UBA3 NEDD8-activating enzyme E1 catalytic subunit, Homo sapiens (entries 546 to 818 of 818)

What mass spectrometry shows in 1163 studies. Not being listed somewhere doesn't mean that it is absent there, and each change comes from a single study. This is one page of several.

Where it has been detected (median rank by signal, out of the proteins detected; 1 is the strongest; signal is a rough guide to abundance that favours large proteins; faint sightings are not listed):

alveolar type 2 epithelial cells: no. 1500 of 2600 (1 study)
cortical neurons: no. 1300 of 2200 (1 study)
Caco-2 cells: no. 2100 of 5200 (5 studies, 1000 to 3300)
AC16 cells: no. 2300 of 6500 (2 studies, 2100 to 2500)
BT12 cells: no. 1400 of 2400 (1 study)
Hs 578T cells: no. 2200 of 5600 (2 studies, 1900 to 2500)
bone marrow mesenchymal stem cells: no. 2200 of 5500 (2 studies, 1900 to 2400)
anus: no. 1500 of 2600 (1 study)
aortic valve: no. 1800 of 3800 (1 study)
H4 neuroglioma cells: no. 1700 of 3500 (1 study)
soleus muscle: no. 1700 of 3600 (1 study)
brain: no. 2000 of 4900 (4 studies, 1400 to 2500)
CD4+ CAR-T cells: no. 2100 of 5100 (1 study)
UT-7 cells: no. 2200 of 5900 (1 study)
retinal pigment epithelium: no. 2500 of 7100 (1 study)
HFF-1 cells: no. 2000 of 4700 (4 studies, 1400 to 2500)
LNCaP AI cells: no. 2400 of 6700 (1 study)
rectal cancer: no. 1900 of 4000 (1 study)
fibroblasts (Homo sapiens with Murine respirovirus): no. 2500 of 7300 (1 study)
jejunal mucosa: no. 2400 of 6400 (1 study)
acute myeloid leukemia cells: no. 1900 of 4300 (1 study)
KGN cells: no. 1900 of 4100 (3 studies, 1800 to 2000)
RD cells: no. 2600 of 7700 (2 studies, 1800 to 3300)
C-28/I2 cells: no. 1800 of 3800 (1 study)
colon mucosa: no. 1800 of 3700 (4 studies, 1500 to 2400)
HPNE cells: no. 2100 of 4900 (1 study)
bone marrow plasma cells: no. 2100 of 4900 (2 studies, 2000 to 2100)
lung adenocarcinoma cells: no. 2500 of 7100 (2 studies, 1600 to 3400)
tumor: no. 2300 of 6200 (1 study)
LS174T cells: no. 2000 of 4700 (2 studies, 1700 to 2400)
SW480 and SW620 cells: no. 1800 of 3700 (1 study)
OMM2.5 cells: no. 1700 of 3400 (1 study)
MM6 cells: no. 2300 of 5900 (1 study)
HPDE cells: no. 1500 of 2500 (1 study)
germinal vesicle oocytes: no. 2300 of 6000 (1 study)
triple-negative breast cancer cells: no. 1400 of 2300 (1 study)
prostate: no. 1500 of 2500 (3 studies, 1100 to 1900)
SU-DIPGXIII cells: no. 1500 of 2600 (1 study)
Mono-Mac-6 cells: no. 2300 of 6000 (1 study)
ovary: no. 1800 of 3600 (2 studies, 1600 to 2000)
colon: no. 2000 of 4400 (6 studies, 1100 to 2500)
ovarian carcinoma: no. 2000 of 4400 (1 study)
frontal lobe: no. 1600 of 3000 (1 study)
midbrain organoids: no. 2000 of 4400 (2 studies, 1300 to 2700)
KM12C cells: no. 2500 of 6800 (1 study)
infrarenal aorta: no. 1500 of 2300 (1 study)
HEK293A cells: no. 2000 of 4400 (1 study)
colorectal adenoma: no. 2200 of 5200 (2 studies, 1900 to 2500)
amnion: no. 1400 of 2100 (1 study)
brown adipocytes: no. 1700 of 3100 (1 study)
A375R cells: no. 2300 of 5600 (1 study)
cytotrophoblast progenitor cells: no. 1600 of 2900 (1 study)
kidney cortex: no. 2400 of 6200 (1 study)
JHOC-5 cells: no. 2500 of 6900 (2 studies, 2000 to 3100)
PNT1A cells: no. 2200 of 5300 (1 study)
esophagus: no. 2400 of 5800 (3 studies, 2200 to 2700)
HEL cells: no. 2300 of 5500 (1 study)
QH cells: no. 1800 of 3500 (1 study)
RMG-1 cells: no. 1600 of 2500 (1 study)
colon organoids: no. 1800 of 3300 (3 studies, 1200 to 1900)
cardiac fibroblasts: no. 1800 of 3200 (2 studies, 1400 to 2100)
Caco-2 cells (Homo sapiens with Severe acute respiratory syndrome coronavirus 2): no. 2200 of 5100 (4 studies, 1900 to 2400)
nasal mucosa: no. 2000 of 4000 (1 study)
THP-1 macrophages (Homo sapiens with Vaccinia virus): no. 2600 of 7200 (1 study)
hepatocyte-like cells: no. 1800 of 3300 (1 study)
olfactory mucosa: no. 1800 of 3300 (1 study)
colon goblet cells: no. 2600 of 6800 (1 study)
C1R cells: no. 1500 of 2200 (1 study)
heart: no. 1900 of 3500 (4 studies, 710 to 2600)
WI-38 cells: no. 1600 of 2500 (1 study)
ileum: no. 1900 of 3500 (1 study)
HPAF-II cells: no. 2000 of 3800 (2 studies, 1500 to 2400)
testis: no. 2000 of 3900 (2 studies, 1300 to 2700)
SW1990 cells: no. 2700 of 7000 (1 study)
high-grade glioma: no. 2200 of 4600 (1 study)
internal thoracic artery endothelial cells: no. 1800 of 3000 (1 study)
hepatic progenitor cells: no. 1900 of 3400 (1 study)
skin fibroblasts: no. 2000 of 4100 (9 studies, middle half 1600 to 2700)
MUTZ-3 cells: no. 2100 of 4200 (1 study)
H1792 cells: no. 1700 of 2900 (1 study)
cerebral cortex: no. 2400 of 5600 (3 studies, 1900 to 2700)
neutrophils: no. 1800 of 3200 (3 studies, 1400 to 1800)
right atrial appendage: no. 2000 of 3900 (1 study)
H460 cells: no. 2600 of 6500 (1 study)
trophectoderm stem cells: no. 1800 of 3000 (1 study)
low-grade serous ovarian carcinoma cell lines: no. 2400 of 5500 (1 study)
CFPAC-1 cells: no. 1500 of 2300 (1 study)
fibroblasts: no. 2500 of 5700 (6 studies, 1500 to 2600)
HFF-1 cells (Homo sapiens with Monkeypox virus): no. 1800 of 3000 (1 study)
motor cortex: no. 1800 of 3000 (1 study)
HepaRG cells: no. 1600 of 2400 (1 study)
glioblastoma tumor: no. 1800 of 3100 (1 study)
nasal epithelium ALI culture: no. 2100 of 4300 (1 study)
Ewing sarcoma cells: no. 2800 of 7300 (1 study)
THP-1 cells (Homo sapiens with Semliki Forest virus): no. 2300 of 4900 (1 study)
SK-HEP-1 cells: no. 2000 of 3600 (1 study)
MCF-7 cells: no. 2700 of 6400 (19 studies, middle half 2300 to 3400)
ChiPS4 cells: no. 2100 of 3900 (1 study)
skin: no. 2200 of 4200 (6 studies, 1000 to 2400)
OKF6/TERT1 cells: no. 2200 of 4100 (1 study)
hematopoietic stem cells: no. 2000 of 3500 (1 study)
nasal epithelium ALI culture (Homo sapiens with Severe acute respiratory syndrome coronavirus 2): no. 2200 of 4300 (1 study)
tonsil: no. 2000 of 3600 (2 studies, 1400 to 2600)
iPSC-derived cardioids: no. 2300 of 4600 (1 study)
NCI-H23 cells: no. 2500 of 5400 (2 studies, 1500 to 3500)
UPMM2 cells: no. 1900 of 3000 (1 study)
low-density neutrophils: no. 1900 of 3200 (1 study)
foreskin fibroblasts: no. 2400 of 5100 (2 studies, 1300 to 3600)
urothelial tumoroids: no. 2100 of 3800 (1 study)
KM12L4a cells: no. 2600 of 5600 (1 study)
SQ20B cells: no. 2000 of 3200 (1 study)
induced hepatocytes: no. 2600 of 5900 (1 study)
mitral valve: no. 1900 of 3000 (1 study)
HLE-B3 cells: no. 2400 of 4600 (1 study)
Huh7 cells (Homo sapiens with Severe acute respiratory syndrome coronavirus 2): no. 2700 of 5900 (2 studies, 2500 to 2900)
SW1710 cells: no. 1800 of 2500 (1 study)
hippocampus: no. 2300 of 4200 (3 studies, 1700 to 2600)
T-REx-293 cells: no. 2900 of 7100 (2 studies, 2800 to 3100)
IMR-32 cells: no. 2000 of 3200 (1 study)
embryoid bodies: no. 3000 of 7200 (1 study)
diffuse intrinsic pontine glioma cells: no. 2200 of 3800 (1 study)
3D bone model: no. 2000 of 3300 (1 study)
KYSE-270 cells: no. 3200 of 8300 (1 study)
cultured adipocytes: no. 2800 of 6000 (1 study)
femoral artery: no. 2200 of 3600 (1 study)
AC16 cells (Homo sapiens with Severe acute respiratory syndrome coronavirus 2): no. 2400 of 4400 (1 study)
colon submucosa/wall: no. 2000 of 3000 (1 study)
anterior lens capsule: no. 2600 of 5500 (1 study)
kidney: no. 2300 of 4200 (4 studies, 2200 to 2400)
HK-2 cells (Homo sapiens with Severe acute respiratory syndrome coronavirus 2): no. 2400 of 4300 (1 study)
SCC61 cells: no. 2100 of 3300 (1 study)
monocytes: no. 2000 of 3000 (1 study)
bronchoalveolar lavage fluid: no. 2100 of 3200 (2 studies, 1200 to 2900)
adipose-derived stem cells: no. 2000 of 3100 (1 study)
HCC1937 cells: no. 2400 of 4100 (1 study)
thoracic aorta: no. 3100 of 6800 (1 study)
Panc 10.05 cells: no. 2800 of 5500 (1 study)
liver: no. 2600 of 4900 (13 studies, middle half 2400 to 3200)
hepatic stellate cells: no. 3100 of 6400 (1 study)
HaCaT cells (Homo sapiens with Human alphaherpesvirus 1): no. 2900 of 5800 (1 study)
primary hepatocytes: no. 2800 of 5400 (2 studies, 2700 to 2900)
oral squamous cell carcinoma: no. 2600 of 4600 (1 study)
HFF-1 cells (Homo sapiens with Human betaherpesvirus 5): no. 2800 of 5100 (1 study)
iPSC-derived macrophages: no. 3300 of 7200 (2 studies, 2900 to 3800)
Purkinje cells: no. 2300 of 3400 (1 study)
brainstem: no. 2500 of 4000 (1 study)
SK-N-SH cells (Homo sapiens with Severe acute respiratory syndrome coronavirus 2): no. 2700 of 4600 (1 study)
Huh7 cells (Homo sapiens with SARS coronavirus): no. 3400 of 6500 (1 study)
skull bone marrow: no. 2800 of 4300 (1 study)
macrophages: no. 2600 of 3900 (1 study)
HSMM-C3 cells: no. 2800 of 4100 (1 study)
MD55A3 cells: no. 3800 of 7700 (1 study)
hepatocytes: no. 3000 of 4500 (3 studies, 2300 to 3100)
pleura: no. 3400 of 5500 (1 study)
liver spheroids: no. 3600 of 5900 (1 study)
proximal tubular epithelial cells: no. 3700 of 6400 (1 study)
PEO1 cells: no. 3800 of 6300 (1 study)
skull: no. 3500 of 5100 (1 study)
OV231 cells: no. 4100 of 7200 (1 study)
VL-17A cells: no. 3800 of 6100 (1 study)
pelvis: no. 3700 of 5400 (1 study)
KM12 cells: no. 4200 of 6700 (1 study)
Flp-In T-REx 293 cells: no. 4700 of 8300 (1 study)
vertebra: no. 3900 of 5700 (1 study)
TIG-3 cells: no. 4300 of 6700 (1 study)
Huh7 cells (Homo sapiens with MERS coronavirus): no. 4400 of 6900 (1 study)
mammary xenograft tumor (Homo sapiens with Mus musculus): no. 5400 of 8100 (1 study)

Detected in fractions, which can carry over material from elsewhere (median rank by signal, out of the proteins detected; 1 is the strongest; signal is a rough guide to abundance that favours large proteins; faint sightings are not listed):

JEG-3 cells, extracellular vesicles: no. 96 of 1600 (1 study)
MHCCLM3 cells, extracellular vesicles: no. 240 of 1500 (1 study)
retina, RIPA buffer extract: no. 460 of 4600 (1 study)
MDS-L cells, nucleus: no. 400 of 2400 (1 study)
MHCC97L cells, extracellular vesicles: no. 340 of 1500 (1 study)
retina, lysis buffer extract: no. 600 of 4400 (1 study)
MIA PaCa-2 cells, soluble fraction: no. 480 of 2000 (1 study)
fibroblasts, cytosol (Homo sapiens with Murine respirovirus): no. 970 of 5900 (1 study)
HEK293F cells, cytoplasm: no. 970 of 5700 (1 study)
fibroblasts, cytosol: no. 1000 of 6100 (1 study)
MDA-MB-231 cells, culture medium: no. 720 of 3000 (1 study)
PC-3 cells, extracellular vesicles: no. 800 of 3600 (1 study)
LNCaP cells, extracellular vesicles: no. 850 of 3800 (1 study)
MDA-MB-231 cells, cytosol: no. 980 of 4200 (1 study)
LS1034 cells, culture medium: no. 1200 of 5700 (1 study)
HCT116 cells, cytoplasm: no. 900 of 3200 (1 study)
HEK293 cells, cytosol: no. 950 of 3500 (1 study)
pancreatic cancer cell lines, culture medium: no. 1200 of 4100 (1 study)
neuroblastoma xenograft, plasma membrane: no. 1200 of 4500 (1 study)
HEK293 cells, soluble fraction: no. 1200 of 4300 (1 study)
engineered vascular tissue, soluble extract: no. 1800 of 8100 (1 study)
foreskin fibroblasts, cytoplasm: no. 1700 of 5900 (1 study)
engineered vascular tissue, ECM-enriched extract (guanidine): no. 2000 of 7800 (1 study)

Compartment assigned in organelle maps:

cytosol: U2OS cells, Flp-In 293 cells, HEK293 cells, SGBS adipocytes, iPSC-CMs, CFBE41o- cells, A549 cells

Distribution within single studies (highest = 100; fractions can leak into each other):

BT-20 cells 100, SUM149PT cells 63, HCC1143 cells 60, HCC1419 cells 57, down to MCF7 cells 30
ME-1 cells 100, RS4;11 cells 88, EOL-1 cells 79, MV4-11 cells 75, down to HL-60 cells 29
SU.86.86 cells 100, COR-L24 cells 90, TT cells 68, KYSE-270 cells 27
SK-N-AS cells 100, HEK293T cells 79, Jurkat cells 45, CAL-33 cells 45
HLE cells 100, SNU-182 cells 98, SNU-387 cells 92, HLF cells 80, down to PH5CH hepatocytes 42
NCI-H1975 cells 100, SK-MEL-147 cells 87, SK-MEL-2 cells 84, Jurkat cells 73, down to MCF7 cells 19
HPAC cells 100, MIA PaCa-2 cells 86, PANC-1 cells 75, AsPC-1 cells 73, down to Panc 10.05 cells 43
HLE cells 100, SNU-182 cells 97, SNU-387 cells 92, HLF cells 80, down to PH5CM-LTb1 cells 40
GIN28 cells membranes 100, GIN31 cells membranes 74, astrocytes membranes 56, GIN8 cells membranes 39
fractions of neural stem cells: cytosol 100, whole 83, nucleus 27
MOLM-16 cells 100, NOMO-1 cells 62, K562 cells 49

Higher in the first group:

human 22Rv1 prostate cancer cells; PeS-9 (4 µM, 48 h) vs DMSO vehicle: 1.7x (n=3)
human 22Rv1 prostate cancer cells vs human RWPE-1 benign prostate epithelial cells; 22Rv1 prostate cancer cells vs benign RWPE-1 cells, both in MEM: 2.3x (n=3)
chromatin fraction of human BLaER1 cells; 24 h after induction vs uninduced, both DMSO vehicle: 1.7x (n=3)
human BT-549 breast cancer cells vs human MCF-10A breast epithelial cells; BT-549 triple-negative breast cancer cells vs non-tumorigenic MCF-10A cells: 1.6x (n=9)
human Calu-3 cells; SARS-CoV-2 infection (24 h) vs mock: 1.5x (n=3)
10-week cortical organoids differentiated from human induced pluripotent stem cells vs human induced pluripotent stem cells (UCLiOO017-A-1 line); cortical organoids (IDMA medium) vs undifferentiated iPSCs: 1.6x (n=3)
pan-cytokeratin-positive keratinocytes laser-microdissected from FFPE skin biopsies of people; DRESS vs healthy skin: 1.6x (n=5)
human hematopoietic stem cells cultured ex vivo; day 11 vs day 7 of culture: 2.3x (n=4)
hepatic progenitor cells (day 9 of differentiation) derived from human embryonic stem cells; HNF4A DNA-binding domain deletion vs wild type, at day 9: 1.8x (n=4)
H9 human embryonic stem cells differentiating into induced neurons by NGN2 induction; day 4 vs day 0 of neuronal differentiation: 1.3x (n=2)
human iPSC-derived cells carrying doxycycline-inducible NGN2, cultured feeder-free; day 7 of neuronal induction vs undifferentiated iPSCs: 1.6x (n=3)
human iPSC-derived endothelial cells vs human induced pluripotent stem cells; iPSC-derived endothelial cells (day 21) vs undifferentiated iPSCs: 2x (n=3)
liver tissue of hepatocellular carcinoma patients; hepatocellular carcinoma tumor vs matched adjacent non-tumor tissue: 1.8x (n=8)
human LNCaP prostate cancer cells vs human RWPE-1 benign prostate epithelial cells; LNCaP prostate cancer cells vs benign RWPE-1 cells, both in MEM: 2.4x (n=3)
human MCF7 breast cancer cells; tamoxifen-resistant (TAMR) cells with 4-hydroxytamoxifen vs parental cells in normal medium: 1.6x (n=3)
extracellular vesicles secreted by human MOLM-14 acute myeloid leukemia cells; 100 nM crenolanib vs DMSO control: 1.6x (n=3)
extracellular vesicles secreted by human MOLM-14 acute myeloid leukemia cells; 10 nM crenolanib plus 50 nM HPI-1 vs DMSO control: 1.6x (n=3)
formalin-fixed paraffin-embedded pancreas tissue from people; acinar cell carcinoma vs normal: 1.6x (n=9)
formalin-fixed paraffin-embedded pancreas tissue from people; pancreatoblastoma vs normal: 1.6x (n=9)
human PaTu-8902 pancreatic cancer cells; 5 uM brequinar (7 days) vs DMSO: 2.2x (n=3)
sonicate fluid from arthroplasty components removed at revision surgery from people; periprosthetic joint infection vs non-infectious arthroplasty failure: 1.7x (n=24)
human WaGa Merkel cell carcinoma cells; TA shRNA knockdown vs no knockdown, both with doxycycline for 9 days: 1.6x (n=3)

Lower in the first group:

primary B cells isolated from human peripheral blood and cultured; EBV infection (2 days) vs uninfected: 1.4x (n=3)
cultured human cells; STM METTL3 inhibitor vs DMSO: 1.4x (n=4)
differentiated human HepaRG liver cells; 10 µM tebufenpyrad vs DMSO control, 24 h: 3.2x (n=3)
human induced pluripotent stem cells undergoing hepatogenic differentiation; day 12 of HC3X differentiation vs day 0 undifferentiated: 1.7x (n=4)
human induced pluripotent stem cells undergoing hepatogenic differentiation; day 20 of HC3X differentiation vs day 0 undifferentiated: 1.6x (n=4)
human HL-60 acute myeloid leukemia cells; venetoclax-azacitidine resistant subline vs parental: 1.5x (n=4)
human HMC3 microglial cells; Torin2 (24 h) vs DMSO: 1.5x (n=3)
human Huh7 hepatoma cells; MERS-CoV infection (24 h) vs mock: 1.4x (n=3)
human NGN3-inducible iPSC-derived neurons (NGN3m line) differentiated in culture; day 5 vs day 3 of doxycycline-induced NGN3 differentiation: 2.2x (n=3)
human Ff-I01 iPSCs differentiated into hepatocyte-like cells in 2D culture; day 7 of differentiation vs day 0 iPSCs: 1.7x (n=3)
human Ff-I01 iPSCs differentiated into hepatocyte-like cells in 2D culture; day 9 of differentiation vs day 0 iPSCs: 1.9x (n=3)
human Ff-I01 iPSCs differentiated into hepatocyte-like cells in 2D culture; day 11 of differentiation vs day 0 iPSCs: 2.4x (n=3)
human Ff-I01 iPSCs differentiated into hepatocyte-like cells in 2D culture; day 13 of differentiation vs day 0 iPSCs: 3.5x (n=3); this study has 2 more such comparisons
human MDA-MB-231 breast cancer cells; wild-type CXCR4 overexpression vs control: 2.2x (n=3)
formalin-fixed paraffin-embedded testis biopsies from men with azoospermia; Sertoli cell only syndrome vs obstructive azoospermia with normal spermatogenesis: 2.3x (n=9)
culture supernatant of human THP-1 cells; TNF plus cycloheximide (24 h) vs before treatment: 1.8x (n=4)
tumour interstitial fluid from human skin tumour biopsies; squamous cell carcinoma vs basal cell carcinoma: 2.2x (n=7)

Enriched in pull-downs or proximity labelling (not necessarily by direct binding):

pull-downs with NeutrAvidin beads from lysates of human bone marrow stromal cells; heparin pull-down vs biotin alone: quantified only in heparin (n=5)
streptavidin BioID pull-downs from human HEK293 T-REx Flp-In cells; BirA*-METTL3 (N-terminal) pull-down vs NLS-BirA*: 3.5x (n=4)
affinity enrichments from human HEK293 cell extracts; NEDD8 bait vs empty beads: 28000x (n=3)
affinity enrichments from human HEK293 cell extracts; pS65-NEDD8 bait vs empty beads: 20000x (n=3)
affinity enrichments from human HEK293 cell extracts; non-hydrolyzable pS65-NEDD8 bait vs empty beads: 23000x (n=3)
affinity enrichments from human HEK293 cell extracts; pS65-ubiquitin bait vs empty beads: 6.4x (n=3)
streptavidin pull-downs from human HEK293 cells; EHMT2-BirA*Flag pull-down vs BirA*Flag alone: 3.3x (n=3)
anti-FLAG pull-downs from human HEK293T cells; FLAG-USP19 pull-down vs FLAG-MXRA8 pull-down: quantified only in USP19 bait (n=4)
affinity enrichments from human SH-SY5Y cell extracts; NEDD8 bait vs empty beads: 6200x (n=3)
affinity enrichments from human SH-SY5Y cell extracts; pS65-NEDD8 bait vs empty beads: 4500x (n=3)
affinity enrichments from human SH-SY5Y cell extracts; non-hydrolyzable pS65-NEDD8 bait vs empty beads: 1600x (n=3)

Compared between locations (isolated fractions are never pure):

Homo sapiens; embryonal carcinoma cells vs foreskin fibroblasts: 1.8x higher (n=3)
extracellular vesicles isolated by density gradient from postmortem brain tissue of individuals with Alzheimer's disease; density fraction 4 (endo-lysosomal-enriched EVs) vs fraction 1 (plasma membrane-enriched EVs): 2.2x lower (n=8)
extracellular vesicles isolated by density gradient from postmortem brain tissue of individuals with Alzheimer's disease; density fraction 8 vs fraction 1: 4.9x lower (n=5)
Homo sapiens CD4+ T cells; nucleus vs cytosol, resting cells: 3x lower (n=3)
Homo sapiens CD4+ T cells; membrane/organelle fraction vs cytosol, resting cells: 2.3x lower (n=3)
cortical brain tissue of healthy adult humans; isolated cerebral vessels vs bulk cortical tissue: 4.4x lower (n=4)
Homo sapiens HEK293F cells; nuclear fraction vs cytoplasmic fraction: 3.2x lower (n=4)
human HEK293T cells expressing cleavable epitope-tagged REEP5; microsomes vs cell lysate: 1.3x lower (n=3)
human HEK293T cells expressing cleavable epitope-tagged SEC61b; microsomes vs cell lysate: 1.4x lower (n=3)
Homo sapiens; HLE cells vs PH5CH hepatocytes: 2.2x higher (n=3)
Homo sapiens; HT-29 cells vs iPSCs: 1.4x lower (n=3)
Homo sapiens; Huh-7 Lunet hepatoma cells vs HEK293 cells: 2.4x lower (n=4)
Homo sapiens; HUVECs vs iPSCs: 1.7x higher (n=3)
human neural stem cells; nucleus vs whole cell input: 2.9x lower (n=4)
human neural stem cells; nucleus vs cytosol: 3.7x lower (n=4)
Homo sapiens; hSYN1::dTomato+ neurons vs SOX2::EGFP+ progenitors at day 40: 1.3x higher (n=3)
Homo sapiens; stroma vs tumor epithelium: 2.3x higher (n=15)
Homo sapiens trophectoderm stem cells; extracellular vesicles vs whole cell lysate: 2.3x lower (n=6)

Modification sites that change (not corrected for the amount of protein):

K361 ubiquitylation (GlyGly on lysine) (Q8TBC4): left atrial appendage tissue of patients undergoing cardiac valve surgery; atrial fibrillation vs sinus rhythm: 1.7x higher (n=3)
S377 phosphorylation (Q8TBC4): human cardiac myocytes (HCM) in culture; 10% serum (10 min) vs untreated: 5.6x lower (n=4)
S377 phosphorylation (Q8TBC4): human DLD-1 cells; 10% serum (10 min) vs untreated: 9.5x lower (n=4)